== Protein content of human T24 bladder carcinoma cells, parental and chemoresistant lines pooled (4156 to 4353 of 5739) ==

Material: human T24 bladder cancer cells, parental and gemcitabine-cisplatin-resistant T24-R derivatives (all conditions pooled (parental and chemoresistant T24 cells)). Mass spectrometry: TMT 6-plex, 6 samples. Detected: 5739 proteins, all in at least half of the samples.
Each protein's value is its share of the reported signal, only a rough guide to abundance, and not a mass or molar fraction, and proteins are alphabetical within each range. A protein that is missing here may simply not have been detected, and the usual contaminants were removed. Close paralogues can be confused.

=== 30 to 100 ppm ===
id	protein
A0A087WV05	c-Myc-binding protein
A0A3B3ISV5	Leucine-rich repeat-containing protein 57
A8K0I1	Diacylglycerol kinase
A8K1I4	Zinc finger protein 668
A8K7F7	cDNA FLJ76913, highly similar to Homo sapiens F-box protein 7 (FBXO7), mRNA
ACBD6	Acyl-CoA-binding domain-containing protein 6
ACSF3	Malonate--CoA ligase ACSF3, mitochondrial
AGFG2	Arf-GAP domain and FG repeat-containing protein 2
ANAPC5	Anaphase-promoting complex subunit 5
ARL8A	ADP-ribosylation factor-like 8A, isoform CRA_a
ATG9A	Autophagy-related protein 9A
ATP11C	Phospholipid-transporting ATPase
B2R6L0	Tubulin beta chain
B2R745	Zinc transporter 9
B2R7W7	Cytochrome b5 reductase 4
B2R8U0	cDNA, FLJ94063, highly similar to Homo sapiens activating transcription factor 7 (ATF7), mRNA
B2R921	cDNA, FLJ94171, highly similar to Homo sapiens solute carrier family 25 (mitochondrial carrier
B2RBN7	cDNA, FLJ95607, highly similar to Homo sapiens breast carcinoma amplified sequence 3 (BCAS3), mRNA
B2RBU0	Pre-mRNA-splicing factor 18
B3KN47	Anaphase-promoting complex subunit 4
B3KQD7	cDNA FLJ90282 fis, clone NT2RP1000551, highly similar to Interferon-related developmental regulator 2
B3KTI5	cDNA FLJ38324 fis, clone FCBBF3024663, weakly similar to Zyg-11 protein homolog
B3KW34	cDNA FLJ42071 fis, clone SYNOV2014157, highly similar to Protein YIPF5
B4DVZ5	cDNA FLJ53481, highly similar to Nucleolar autoantigen No55
B4DXI0	cDNA FLJ55821, highly similar to Homo sapiens transmembrane protein 40 (TMEM40), mRNA
B4E0C7	Tripeptidyl-peptidase 1
B4E1P2	cDNA FLJ59223, highly similar to C-Rel proto-oncogene protein
B4E2B5	MICOS complex subunit MIC60
B7Z1G6	Non-specific serine/threonine protein kinase
B7Z390	cDNA FLJ53336, highly similar to ADAM 15
BAG1	BAG family molecular chaperone regulator 1
BCL2L1	Bcl-2-like protein 1
BEND3	BEN domain-containing protein 3
BOLA3	BolA-like protein 3
BRF1	Transcription factor IIIB 90 kDa subunit
BRI3BP	BRI3-binding protein
BTBD14B	BTB (POZ) domain containing 14B, isoform CRA_a
C12orf57	Protein C10
C1D	Nuclear nucleic acid-binding protein C1D
C8orf82	UPF0598 protein C8orf82
CACUL1	CDK2-associated and cullin domain-containing protein 1
CCDC59	Thyroid transcription factor 1-associated protein 26
CCDC90B	Coiled-coil domain-containing protein 90B, mitochondrial
CD276	CD276 antigen
CD40	Tumor necrosis factor receptor superfamily member 5
CDCA2	Cell division cycle-associated protein 2
CDCA4	Cell division cycle associated 4, isoform CRA_a
CDK6	Cyclin-dependent kinase 6
CDKN2AIPNL	CDKN2AIP N-terminal-like protein
CDR2L	Cerebellar degeneration-related protein 2-like
CENPE	Centromere-associated protein E
CENPK	Centromere protein K
CHD3	Chromodomain-helicase-DNA-binding protein 3
CHMP1B	Charged multivesicular body protein 1b
CIAO2A	Cytosolic iron-sulfur assembly component 2A
CNNM3	Metal transporter CNNM3
CREB1	CREB1 protein
CTU2	Cytoplasmic tRNA 2-thiolation protein 2
DCTN5	Dynactin subunit 5
DHODH	Dihydroorotate dehydrogenase (quinone), mitochondrial
DHPS	Deoxyhypusine synthase
DKFZp667O1614	Solute carrier family 25 (Mitochondrial deoxynucleotide carrier), member 19, isoform CRA_a
DKFZp686D10173	DNA-directed RNA polymerase subunit beta
DNAJB6	DnaJ homolog subfamily B member 6
DNAJC25-GNG10	Guanine nucleotide-binding protein subunit gamma
DPP3	Dipeptidyl peptidase 3
DPY19L4	Probable C-mannosyltransferase DPY19L4
DUS2L	Dihydrouridine synthase 2-like, SMM1 homolog (S. cerevisiae), isoform CRA_a
DYM	Dymeclin
E5KNL5	Endonuclease
EAPP	E2F-associated phosphoprotein
ECSIT	Evolutionarily conserved signaling intermediate in Toll pathway, mitochondrial
EHHADH	Peroxisomal bifunctional enzyme
ELP4	Elongator complex protein 4
ENGASE	Cytosolic endo-beta-N-acetylglucosaminidase
ERI3	ERI1 exoribonuclease 3
FADS2	Acyl-CoA 6-desaturase
FAM111B	Serine protease FAM111B
FAM83G	Protein FAM83G
FAM98C	Family with sequence similarity 98, member C
FIBP	Acidic fibroblast growth factor intracellular-binding protein
FNBP1L	Formin-binding protein 1-like
FPGS	Tetrahydrofolate synthase
FYTTD1	UAP56-interacting factor
GINS1	DNA replication complex GINS protein PSF1
GINS2	DNA replication complex GINS protein PSF2
GINS4	DNA replication complex GINS protein SLD5
GLRX	Glutaredoxin (Thioltransferase), isoform CRA_c
GLRX2	Glutaredoxin-2, mitochondrial
GNAI1	Guanine nucleotide-binding protein G(i) subunit alpha-1
GOLT1B	Vesicle transport protein GOT1B
GPS2	G protein pathway suppressor 2
GTF3C2	General transcription factor 3C polypeptide 2
hCG_1991559	Transcription factor MafG
HIP1R	Huntingtin-interacting protein 1-related protein
HIRA	Protein HIRA
ICMT	Protein-S-isoprenylcysteine O-methyltransferase
IL1B	Interleukin-1 beta
INTS12	Integrator complex subunit 12
INTS5	Integrator complex subunit 5
KAI1	Tetraspanin
KRAS	V-Ki-ras2 Kirsten rat sarcoma viral oncogene homolog, isoform CRA_b
LCMT2	tRNA wybutosine-synthesizing protein 4
LDAF1	Lipid droplet assembly factor 1
LENG8	Leukocyte receptor cluster (LRC) member 8, isoform CRA_a
LEO1	RNA polymerase-associated protein LEO1
LRCH3	DISP complex protein LRCH3
LRRFIP2	Leucine rich repeat (In FLII) interacting protein 2, isoform CRA_b
LTV1	Protein LTV1 homolog
MAN1B1	alpha-1,2-Mannosidase
MARCHF5	E3 ubiquitin-protein ligase MARCHF5
MB21D2	Nucleotidyltransferase MB21D2
MBIP	MAP3K12-binding inhibitory protein 1
MED14	Mediator of RNA polymerase II transcription subunit 14
METTL1	tRNA (guanine-N(7)-)-methyltransferase
MGA	MAX gene-associated protein
MICU2	Calcium uptake protein 2, mitochondrial
MPDU1	Mannose-P-dolichol utilization defect 1 protein
MPV17L2	Mpv17-like protein 2
MRPL23	Mitochondrial ribosomal protein L23, isoform CRA_a
MTX3	Metaxin-3
MYCBP2	RCR-type E3 ubiquitin transferase
NAA20	N-alpha-acetyltransferase 20
NAF1	H/ACA ribonucleoprotein complex non-core subunit NAF1
ND4	NADH-ubiquinone oxidoreductase chain 4
NECAP1	Adaptin ear-binding coat-associated protein 1
NEDD8-MDP1	NEDD8-MDP1 readthrough
NEK7	Serine/threonine-protein kinase Nek7
NHERF2	Na(+)/H(+) exchange regulatory cofactor NHE-RF2
NME1	Nucleoside diphosphate kinase A
NSRP1	Nuclear speckle splicing regulatory protein 1
NUB1	NEDD8 ultimate buster 1
NUDT4	Diphosphoinositol polyphosphate phosphohydrolase 2
NUDT9	ADP-ribose pyrophosphatase, mitochondrial
ORC4L	Origin recognition complex subunit 4
PCF11	Pre-mRNA cleavage complex 2 protein Pcf11
PEX11B	Peroxisomal biogenesis factor 11B, isoform CRA_a
PIP4K2A	Phosphatidylinositol 5-phosphate 4-kinase type-2 alpha
PIP4P2	Type 2 phosphatidylinositol 4,5-bisphosphate 4-phosphatase
POLE	DNA polymerase epsilon catalytic subunit A
PPIP5K2	Inositol hexakisphosphate and diphosphoinositol-pentakisphosphate kinase 2
PPP2CA	Serine/threonine-protein phosphatase 2A catalytic subunit alpha isoform
PPP2R5A	Serine/threonine-protein phosphatase 2A 56 kDa regulatory subunit alpha isoform
PUDP	Pseudouridine-5'-phosphatase
PUM2	Pumilio homolog 2
Q05JX5	DNA dC->dU-editing enzyme APOBEC-3G
Q59GT6	Geranylgeranyl transferase type-2 subunit beta
Q5GJ68	RalA-binding protein 1
RAB27A	Small monomeric GTPase
RABIF	Guanine nucleotide exchange factor MSS4
RBPMS	RNA-binding protein with multiple-splicing
RHOC	Rho-related GTP-binding protein RhoC
RHPN2	Rhophilin-2
SAA1	Serum amyloid A-1 protein
SCLY	Selenocysteine lyase
SCO1	Protein SCO1 homolog, mitochondrial
SCO2	Protein SCO2 homolog, mitochondrial
SDCCAG8	Serologically defined colon cancer antigen 8
SDE2	Splicing regulator SDE2
SELENOF	Selenoprotein F
SELENOH	Selenoprotein H
SHARPIN	Sharpin
SIL1	Nucleotide exchange factor SIL1
SMAD5	Mothers against decapentaplegic homolog 5
SNF8	Vacuolar-sorting protein SNF8
SOS1	Son of sevenless homolog 1
SPRY4	Protein sprouty homolog 4
STARD3NL	STARD3 N-terminal-like protein
STX16	Syntaxin-16
STXBP4	Syntaxin-binding protein 4
SUMO2	Small ubiquitin-related modifier 2
SYNJ2BP	Synaptojanin-2-binding protein
TMEM167A	Protein kish-A
TMEM65	Transmembrane protein 65
TMSB4X	Thymosin beta-4
TMUB2	Transmembrane and ubiquitin-like domain-containing protein 2
TPCN1	Two pore channel protein 1
TRAFD1	TRAF-type zinc finger domain-containing protein 1
TRAPPC8	Trafficking protein particle complex subunit 8
TSC22D1	TSC22 domain family protein 1
TSEN34	tRNA-splicing endonuclease subunit Sen34
TTPAL	Alpha-tocopherol transfer protein-like
UBA52	Ubiquitin-60S ribosomal protein L40
UBE2F	NEDD8-conjugating enzyme UBE2F
UQCR10	Cytochrome b-c1 complex subunit 9
USE1	Vesicle transport protein USE1
USP22	Ubiquitin carboxyl-terminal hydrolase 22
USP4	Ubiquitin carboxyl-terminal hydrolase
VPS37A	Vacuolar protein sorting-associated protein 37A
VPS39	Vam6/Vps39-like protein
WDR37	WD repeat-containing protein 37
YIF1B	Protein YIF1B
ZBTB7A	Zinc finger and BTB domain-containing protein 7A
ZHX3	Zinc fingers and homeoboxes protein 3
ZMYM4	Zinc finger MYM-type protein 4
ZNF114	Zinc finger protein 114
ZNF330	Zinc finger protein 330
ZSWIM8	Zinc finger SWIM domain-containing protein 8